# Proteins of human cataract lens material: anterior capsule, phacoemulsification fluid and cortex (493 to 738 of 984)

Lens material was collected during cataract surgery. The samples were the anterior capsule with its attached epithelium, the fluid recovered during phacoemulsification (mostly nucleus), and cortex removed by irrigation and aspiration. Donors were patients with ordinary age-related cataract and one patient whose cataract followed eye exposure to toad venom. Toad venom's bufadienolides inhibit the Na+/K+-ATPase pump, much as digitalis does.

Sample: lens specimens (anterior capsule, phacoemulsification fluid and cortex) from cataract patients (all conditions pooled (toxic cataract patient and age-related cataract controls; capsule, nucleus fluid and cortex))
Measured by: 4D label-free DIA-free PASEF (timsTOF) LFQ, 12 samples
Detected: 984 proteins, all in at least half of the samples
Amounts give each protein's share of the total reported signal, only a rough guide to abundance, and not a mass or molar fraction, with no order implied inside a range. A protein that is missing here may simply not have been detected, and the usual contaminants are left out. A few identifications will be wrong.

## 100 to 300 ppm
Gene	Protein id	Description
ADD1	P35611	Alpha-adducin
ADI1	Q9BV57	Acireductone dioxygenase
ALDH3A1	P30838	Aldehyde dehydrogenase, dimeric NADP-preferring
APRT	P07741	Adenine phosphoribosyltransferase
ARHGAP1	Q07960	Rho GTPase-activating protein 1
ATP5PD	O75947	ATP synthase peripheral stalk subunit d, mitochondrial
ATP6V1G1	O75348	V-type proton ATPase subunit G 1
BLMH	Q13867	Bleomycin hydrolase
CAP2	P40123	Adenylyl cyclase-associated protein 2
CAPZA1	P52907	F-actin-capping protein subunit alpha-1
CAT	P04040	Catalase
CHID1	Q9BWS9	Chitinase domain-containing protein 1
COPS5	Q92905	COP9 signalosome complex subunit 5
CORO2B	Q9UQ03	Coronin-2B
DDAH2	O95865	Putative hydrolase DDAH2
DPP3	Q9NY33	Dipeptidyl peptidase 3
EIF2S3/EIF2S3B	P41091	Eukaryotic translation initiation factor 2 subunit 3
EIF3E	P60228	Eukaryotic translation initiation factor 3 subunit E
ENOPH1	Q9UHY7	Enolase-phosphatase E1
EPB41L3	Q9Y2J2	Band 4.1-like protein 3
FARSB	Q9NSD9	Phenylalanine--tRNA ligase beta subunit
FBXL8	Q96CD0	F-box/LRR-repeat protein 8
FDPS	P14324	Farnesyl pyrophosphate synthase
GNAS	Q5JWF2	Guanine nucleotide-binding protein G(s) subunit alpha isoforms XLas
GNB1	P62873	Guanine nucleotide-binding protein G(I)/G(S)/G(T) subunit beta-1
GPD1	P21695	Glycerol-3-phosphate dehydrogenase [NAD(+)], cytoplasmic
GPX1	P07203	Glutathione peroxidase 1
GSPT1	P15170	Eukaryotic peptide chain release factor GTP-binding subunit ERF3A
GYG1	P46976	Glycogenin-1
HADHA	P40939	Trifunctional enzyme subunit alpha, mitochondrial
HINT1	P49773	Adenosine 5'-monophosphoramidase HINT1
HNRNPA1	P09651	Heterogeneous nuclear ribonucleoprotein A1
HNRNPA2B1	P22626	Heterogeneous nuclear ribonucleoproteins A2/B1
HSPA5	P11021	Endoplasmic reticulum chaperone BiP
HSPA9	P38646	Stress-70 protein, mitochondrial
KIF1A	Q12756	Kinesin-like protein KIF1A
LAMTOR1	Q6IAA8	Ragulator complex protein LAMTOR1
LHPP	Q9H008	Phospholysine phosphohistidine inorganic pyrophosphate phosphatase
LMNA	P02545	Prelamin-A/C
LYPLA1	O75608	Acyl-protein thioesterase 1
MDH2	P40926	Malate dehydrogenase, mitochondrial
MYL12A/MYL12B	P19105	Myosin regulatory light chain 12A
NEDD8	Q15843	Ubiquitin-like protein NEDD8
NFASC	O94856	Neurofascin
NIT2	Q9NQR4	Omega-amidase NIT2
NT5DC2	Q9H857	5'-nucleotidase domain-containing protein 2
OGA	O60502	Protein O-GlcNAcase
OSBPL1A	Q9BXW6	Oxysterol-binding protein-related protein 1
PDCD6IP	Q8WUM4	Programmed cell death 6-interacting protein
PRPSAP2	O60256	Phosphoribosyl pyrophosphate synthase-associated protein 2
PSMC3	P17980	26S proteasome regulatory subunit 6A
PSMC4	P43686	26S proteasome regulatory subunit 6B
PSMD10	O75832	26S proteasome non-ATPase regulatory subunit 10
RAB11B/RAB11A	Q15907	Ras-related protein Rab-11B
RIDA	P52758	2-iminobutanoate/2-iminopropanoate deaminase
RPS11	P62280	Small ribosomal subunit protein uS17
RPSA	P08865	Small ribosomal subunit protein uS2
RUVBL2	Q9Y230	RuvB-like 2
SCFD1	Q8WVM8	Sec1 family domain-containing protein 1
STIP1	P31948	Stress-induced-phosphoprotein 1
STRAP	Q9Y3F4	Serine-threonine kinase receptor-associated protein
TRIP6	Q15654	Thyroid receptor-interacting protein 6
TRMT61A	Q96FX7	tRNA (adenine(58)-N(1))-methyltransferase catalytic subunit TRMT61A
UBE2L3	P68036	Ubiquitin-conjugating enzyme E2 L3
UBE2V1/UBE2V2	Q13404	Ubiquitin-conjugating enzyme E2 variant 1
VAPA	Q9P0L0	Vesicle-associated membrane protein-associated protein A
VWA5A	O00534	von Willebrand factor A domain-containing protein 5A
WARS1	P23381	Tryptophan--tRNA ligase, cytoplasmic
WBP2	Q969T9	WW domain-binding protein 2

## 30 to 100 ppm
Symbol	Accession	Description
AARS1	P49588	Alanine--tRNA ligase, cytoplasmic
ABLIM1	F8W8M4	Actin-binding LIM protein 1
ACAT1	P24752	Acetyl-CoA acetyltransferase, mitochondrial
ACP1	P24666	Low molecular weight phosphotyrosine protein phosphatase
ACTBL2	Q562R1	Beta-actin-like protein 2
ADD2	P35612	Beta-adducin
ADK	P55263	Adenosine kinase
ADPRS	Q9NX46	ADP-ribosylhydrolase ARH3
AHSA1	O95433	Activator of 90 kDa heat shock protein ATPase homolog 1
ALDH7A1	P49419	Alpha-aminoadipic semialdehyde dehydrogenase
ANK3	Q12955	Ankyrin-3
ANXA6	P08133	Annexin A6
AP2A2	O94973	AP-2 complex subunit alpha-2
APOA1	P02647	Apolipoprotein A-I
ASPH	Q12797	Aspartyl/asparaginyl beta-hydroxylase
ATP1B1	P05026	Sodium/potassium-transporting ATPase subunit beta-1
ATP1B3	P54709	Sodium/potassium-transporting ATPase subunit beta-3
ATP2A2	P16615	Sarcoplasmic/endoplasmic reticulum calcium ATPase 2
ATP8A2	Q9NTI2	Phospholipid-transporting ATPase IB
B2M	P61769	Beta-2-microglobulin
BCL2L13	Q9BXK5	Bcl-2-like protein 13
BRCC3	P46736	Lys-63-specific deubiquitinase BRCC36
C3	P01024	Complement C3
CAMK2A	Q9UQM7	Calcium/calmodulin-dependent protein kinase type II subunit alpha
CAPG	P40121	Macrophage-capping protein
CAPN2	P17655	Calpain-2 catalytic subunit
CAPNS1	P04632	Calpain small subunit 1
CARS1	P49589	Cysteine--tRNA ligase, cytoplasmic
CHRDL1	Q9BU40	Chordin-like protein 1
CLTB	P09497	Clathrin light chain B
COPB2	P35606	Coatomer subunit beta'
CORO1B	Q9BR76	Coronin-1B
CRMP1	Q14194	Dihydropyrimidinase-related protein 1
CTNNA1	P35221	Catenin alpha-1
CTSD	P07339	Cathepsin D
CUL2	Q13617	Cullin-2
CUL4A	Q13619	Cullin-4A
CXADR	P78310	Coxsackievirus and adenovirus receptor
CYFIP2/CYFIP1	Q96F07	Cytoplasmic FMR1-interacting protein 2
DBN1	Q16643	Drebrin
DBNL	Q9UJU6	Drebrin-like protein
DCTN5	Q9BTE1	Dynactin subunit 5
DMTN	Q08495	Dematin
DNAJA2	O60884	DnaJ homolog subfamily A member 2
DNPEP	Q9ULA0	Aspartyl aminopeptidase
EEF1G	P26641	Elongation factor 1-gamma
EIF3F	O00303	Eukaryotic translation initiation factor 3 subunit F
EIF3M	Q7L2H7	Eukaryotic translation initiation factor 3 subunit M
ELOB	Q15370	Elongin-B
EPM2A	O95278	Laforin
ERP29	P30040	Endoplasmic reticulum resident protein 29
FBXO2	Q9UK22	F-box only protein 2
FCSK	Q8N0W3	L-fucose kinase
FGB	P02675	Fibrinogen beta chain
FH	P07954	Fumarate hydratase, mitochondrial
FTH1	P02794	Ferritin heavy chain
GANAB	Q14697	Neutral alpha-glucosidase AB
GLUD1/GLUD2	P00367	Glutamate dehydrogenase 1, mitochondrial
GMFB	P60983	Glia maturation factor beta
GPX3	P22352	Glutathione peroxidase 3
GSTT1	P30711	Glutathione S-transferase theta-1
GSTZ1	O43708	Maleylacetoacetate isomerase
GYS1	P13807	Glycogen [starch] synthase, muscle
HAAO	P46952	3-hydroxyanthranilate 3,4-dioxygenase
HBS1L	Q9Y450	HBS1-like protein
hCG_28765	A0A024R152	
HK1	P19367	Hexokinase-1
HNRNPA3	P51991	Heterogeneous nuclear ribonucleoprotein A3
HNRNPDL	O14979	Heterogeneous nuclear ribonucleoprotein D-like
HNRNPM	P52272	Heterogeneous nuclear ribonucleoprotein M
HNRNPR	O43390	Heterogeneous nuclear ribonucleoprotein R
HSD17B10	Q99714	3-hydroxyacyl-CoA dehydrogenase type-2
HSD17B12	Q53GQ0	Very-long-chain 3-oxoacyl-CoA reductase
HSPBP1	Q9NZL4	Hsp70-binding protein 1
HSPD1	P10809	60 kDa heat shock protein, mitochondrial
HTRA1	Q92743	Serine protease HTRA1
ILF2	Q12905	Interleukin enhancer-binding factor 2
IMMT	Q16891	MICOS complex subunit MIC60
IPO11	Q9UI26	Importin-11
KPNA4	O00629	Importin subunit alpha-3
LAP3	P28838	Cytosol aminopeptidase
LCMT1	Q9UIC8	Leucine carboxyl methyltransferase 1
LGALS3	P17931	Galectin-3
LIN7C	Q9NUP9	Protein lin-7 homolog C
LIPC	A6H8L5	Hepatic triacylglycerol lipase
LYPLAL1	Q5VWZ2	Lysophospholipase-like protein 1
MAP4	P27816	Microtubule-associated protein 4
MAPK1	P28482	Mitogen-activated protein kinase 1
MAPRE1	Q15691	Microtubule-associated protein RP/EB family member 1
MAT2B	Q9NZL9	Methionine adenosyltransferase 2 subunit beta
MOCS2	O96007	Molybdopterin synthase catalytic subunit
MPI	P34949	Mannose-6-phosphate isomerase
MRI1	Q9BV20	Methylthioribose-1-phosphate isomerase
MTCH2	Q9Y6C9	Mitochondrial carrier homolog 2
MVK	Q03426	Mevalonate kinase
MXRA7	Q6ZR64	HBV PreS1-transactivated protein 1
MYG1	Q9HB07	MYG1 exonuclease
MYO1B	O43795	Unconventional myosin-Ib
NAA15	Q9BXJ9	N-alpha-acetyltransferase 15, NatA auxiliary subunit
NARS1	O43776	Asparagine--tRNA ligase, cytoplasmic
NAXE	Q8NCW5	NAD(P)H-hydrate epimerase
NCKAP1	Q9Y2A7	Nck-associated protein 1
NDUFS1	P28331	NADH-ubiquinone oxidoreductase 75 kDa subunit, mitochondrial
NGEF	Q8N5V2	Ephexin-1
NID1	P14543	Nidogen-1
NIT1	Q86X76	Deaminated glutathione amidase
NMT1	P30419	Glycylpeptide N-tetradecanoyltransferase 1
NUTF2	P61970	Nuclear transport factor 2
NXN	Q6DKJ4	Nucleoredoxin
OPTN	Q96CV9	Optineurin
OSTF1	Q92882	Osteoclast-stimulating factor 1
PA2G4	Q9UQ80	Proliferation-associated protein 2G4
PAPLN	O95428	Papilin
PCYOX1	Q9UHG3	Prenylcysteine oxidase 1
PDCD6	O75340	Programmed cell death protein 6
PDIA6	Q15084	Protein disulfide-isomerase A6
PDLIM1	O00151	PDZ and LIM domain protein 1
PHB1	P35232	Prohibitin 1
PICALM	Q13492	Phosphatidylinositol-binding clathrin assembly protein
PLG	P00747	Plasminogen
PPCS	Q9HAB8	Phosphopantothenate--cysteine ligase
PPIB	P23284	Peptidyl-prolyl cis-trans isomerase B
PPP2CA/PPP2CB	P67775	Serine/threonine-protein phosphatase 2A catalytic subunit alpha isoform
PPP5C	P53041	Serine/threonine-protein phosphatase 5
PRMT5	O14744	Protein arginine N-methyltransferase 5
PRPSAP1	Q14558	Phosphoribosyl pyrophosphate synthase-associated protein 1
PSMA1	P25786	Proteasome subunit alpha type-1
PSMB7	Q99436	Proteasome subunit beta type-7
PSMC1	P62191	26S proteasome regulatory subunit 4
PSMC2	P35998	26S proteasome regulatory subunit 7
PSMC6	P62333	26S proteasome regulatory subunit 10B
PSMD11	O00231	26S proteasome non-ATPase regulatory subunit 11
PSMD4	P55036	26S proteasome non-ATPase regulatory subunit 4
PSMD8	P48556	26S proteasome non-ATPase regulatory subunit 8
PSPH	P78330	Phosphoserine phosphatase
PTBP1	P26599	Polypyrimidine tract-binding protein 1
PTGR2	Q8N8N7	Prostaglandin reductase 2
QNG1	Q5T6V5	Queuosine 5'-phosphate N-glycosylase/hydrolase
RAB10	P61026	Ras-related protein Rab-10
RARS1	P54136	Arginine--tRNA ligase, cytoplasmic
RBP3	P10745	Retinol-binding protein 3
RIC8A	Q9NPQ8	Chaperone Ric-8A
RPN1	P04843	Dolichyl-diphosphooligosaccharide--protein glycosyltransferase subunit 1
RRAGA/RRAGB	Q7L523	Ras-related GTP-binding protein A
RRAGC	Q9HB90	Ras-related GTP-binding protein C
RUVBL1	Q9Y265	RuvB-like 1
SERPINA1	P01009	Alpha-1-antitrypsin
SESN3	P58005	Sestrin-3
SKIC8	Q9GZS3	Superkiller complex protein 8
SKP1	P63208	S-phase kinase-associated protein 1
SLC25A1	P53007	Tricarboxylate transport protein, mitochondrial
SLC25A11	Q02978	Mitochondrial 2-oxoglutarate/malate carrier protein
SND1	Q7KZF4	Staphylococcal nuclease domain-containing protein 1
SNX17	Q15036	Sorting nexin-17
SNX6	Q9UNH7	Sorting nexin-6
SRI	P30626	Sorcin
STXBP1	P61764	Syntaxin-binding protein 1
TARS1	P26639	Threonine--tRNA ligase 1, cytoplasmic
TECR	Q9NZ01	Very-long-chain enoyl-CoA reductase
TKFC	Q3LXA3	Triokinase/FMN cyclase
TLN1	Q9Y490	Talin-1
TMT1A	Q9H8H3	Thiol S-methyltransferase TMT1A
TNPO1	Q92973	Transportin-1
TNPO3	Q9Y5L0	Transportin-3
TRADD	Q15628	Tumor necrosis factor receptor type 1-associated DEATH domain protein
TUBA1C	Q9BQE3	Tubulin alpha-1C chain
TUBB4A	P04350	Tubulin beta-4A chain
TUBB8	Q3ZCM7	Tubulin beta-8 chain
UQCRC2	P22695	Cytochrome b-c1 complex subunit 2, mitochondrial
USP14	P54578	Ubiquitin carboxyl-terminal hydrolase 14
VDAC3	Q9Y277	Non-selective voltage-gated ion channel VDAC3
VTA1	Q9NP79	Vacuolar protein sorting-associated protein VTA1 homolog
WFS1	O76024	Wolframin
XPNPEP1	Q9NQW7	Xaa-Pro aminopeptidase 1
XPO1	O14980	Exportin-1
XPO7	Q9UIA9	Exportin-7
XRCC5	P13010	X-ray repair cross-complementing protein 5